# thrZ, Threonine--tRNA ligase 2, Bacillus subtilis [P18256]

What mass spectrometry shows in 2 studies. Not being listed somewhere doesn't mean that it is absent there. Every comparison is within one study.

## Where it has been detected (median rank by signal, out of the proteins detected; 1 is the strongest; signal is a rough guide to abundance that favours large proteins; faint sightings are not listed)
pellicle biofilm	#1100 of 2500 (1 study)
cultured cells	#1100 of 2200 (1 study)

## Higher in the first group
20 h vs 8 h of biofilm growth, in pellicle biofilm of Bacillus subtilis NCIB 3610: 1.7x (n=3)
32 h vs 8 h of biofilm growth, in pellicle biofilm of Bacillus subtilis NCIB 3610: 3x (n=3)

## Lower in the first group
60 min at 54 °C vs before heat shock, wild type, in Bacillus subtilis cultures grown in LB medium at 37 °C: 3.8x (n=3)